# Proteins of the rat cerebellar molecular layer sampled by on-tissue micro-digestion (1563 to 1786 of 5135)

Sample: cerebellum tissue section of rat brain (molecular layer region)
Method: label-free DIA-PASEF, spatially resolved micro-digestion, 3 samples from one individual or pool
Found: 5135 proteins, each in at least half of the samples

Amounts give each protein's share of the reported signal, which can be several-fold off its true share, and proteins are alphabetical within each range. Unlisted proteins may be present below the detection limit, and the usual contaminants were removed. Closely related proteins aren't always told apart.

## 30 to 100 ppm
Abce1
Abhd11
Acot13
Ado
Agk
Ago2
Agpat3
Ak3
Aldh18a1
Anxa2
Ap1s2
App
Arap1
Arhgap1
Ascc3
Atad3a
Atxn2
Bag2
Bag5
Bclaf1
Bdh1
Btbd8
C19h1orf198
Cacna1a
Cacybp
Capg
Cbx3
Ccar1
Ccdc93
Cdc5l
Celf1
Cep170b
Chordc1
Col6a3
Copb2
Copg2
Coq3
Coro1b
Coro2a
Coro7
Creb1
Crym
Ctbp2
Ctnnd2
Cul1
Dcx
Ddhd2
Dgkq
Dnal1
Dst
Ech1
Edc4
Eif1
Eif4g2
Elmo2
Eml2
Ephx2
Erc2
Erp44
Exoc6b
Exoc7
Fam120a
Fam131b
Fam169a
Fbll1
Fen1
Fkbp1a
G3bp2
Gak
Ganab
Gatad2b
Gcdh
Gfod1
Gipc1
Gmppa
Gmppb
Gnb5
Grm3
Hcn2
Hdac6
Hmox2
Hnrnpul1
Hook3
Idh1
Il16
Itm2b
Itsn1
Kars1
Kcnab2
Kcnma1
Kif3a
Kpna4
Lamtor1
Lancl2
Lars1
Limch1
Lnpep
Lpcat4
Luc7l2
Lyn
Map2k2
Map7d2
Mapk10
Mef2d
Mlec
Mpc2
Mtss2
Mvk
Myo1d
Myo1e
Nap1l5
Ndufs6
Nfib
Nme3
Nt5dc3
Numbl
Oga
Osbp
Otud6b
Pafah1b3
Pck2
Pcyt1a
Pdia4
Pgam5
Pgrmc2
Phf20l1
Plekhd1
Plekho2
Plxna4
Pon2
Por
Ppp1r17
Ppp1r9a
Ppp1r9b
Prepl
Prkar2b
Prkcd
Prkra
Prmt1
Prpsap2
Prune1
Psd2
Psma3
Psme1
Psph
Ptgds
Pyroxd2
Rab39a
Rab4a
Rabggta
Ranbp9
Rars1
Rasa3
Rasgrf1
rCG_62637
Rftn2
Rnmt
Ro60
Rpl22
Rpl9
Rps27
Rps28
Ryr2
Sbds
Scg2
Sdc4
Sec31a
Sema7a
Sf3a1
Sf3b1
Sh3bgrl3
Shank3
Sirpa
Slc30a9
Slc38a3
Slc44a1
Slc6a9
Slc9a1
Smarcc2
Smu1
Sncg
Snu13
Snx6
Srgap2
Stard10
Stim1
Strip2
Strn3
Stx6
Sult4a1
Syt7
Tagln
Tbcd
Tcp11l1
Thrap3
Tial1
Timm22
Tln1
Tmed9
Tmx1
Tnpo1
Tomm34
Tpt1
Trappc5
Tsg101
Tsn
Ttc1
Ubap2l
Ube3a
Ubfd1
Ublcp1
Usp14
Usp15
Usp9x
Vps11
Vps45
Vps50
Wdfy1
Wdr48
Wnk2
Xpo1
Zbtb18
Zwint
Zyx